PELP1 Proline, glutamate and leucine rich protein 1, Chlorocebus sabaeus

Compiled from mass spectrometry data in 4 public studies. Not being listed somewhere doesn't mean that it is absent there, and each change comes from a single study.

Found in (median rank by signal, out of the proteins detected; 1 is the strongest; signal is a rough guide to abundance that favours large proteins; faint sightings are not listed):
COS-7 cells; rank 1600 of 7900 (1 study)
Vero E6 cells; rank 2100 of 5100 (2 studies, 2000 to 2200)
Vero E6 cells (Chlorocebus sabaeus with Severe acute respiratory syndrome coronavirus 2); rank 2000 of 4400 (3 studies, 1700 to 2600)